Nanos1 – Nanos homolog 1 in Mus musculus [Q80WY3]

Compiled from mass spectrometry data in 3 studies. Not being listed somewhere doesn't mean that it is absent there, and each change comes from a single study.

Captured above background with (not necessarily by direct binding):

  Homer1 intrabody-TurboID vs control TurboID, in biotinylated proteins captured from hippocampal CA1 pyramidal neurons of mice: quantified only in Homer1-TurboID (n=4)
  BIN1 isoform 1-TurboID vs cytosolic TurboID proximity labeling, in streptavidin pull-downs of TurboID-biotinylated proteins from hippocampus-cortex of adult C57BL/6J mice expressing TurboID in neurons after 5 days of biotin in drinking water: 2x (n=9)

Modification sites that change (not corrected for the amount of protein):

  S10 phosphorylation (Q80WY3): etoposide (0.5 µM, 4 h) vs untreated, in mouse embryonic stem cells grown in SILAC medium: 1.7x higher (n=2)